SERPINB6 SERPIN domain-containing protein in Gallus gallus

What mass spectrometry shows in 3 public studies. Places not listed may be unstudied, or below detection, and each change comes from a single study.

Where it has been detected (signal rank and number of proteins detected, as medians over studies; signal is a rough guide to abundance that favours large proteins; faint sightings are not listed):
* bursa of Fabricius (Gallus gallus with Reticuloendotheliosis virus); no. 1500 of 5600 (1 study)
* DT40 cells; no. 2000 of 6100 (1 study)

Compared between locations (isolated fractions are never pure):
* migrasomes (collagen) vs cell body — Gallus gallus embryo cells — 2.1-fold lower (n=3)
* migrasomes (trypsin) vs cell body — Gallus gallus embryo cells — 2.8-fold lower (n=2)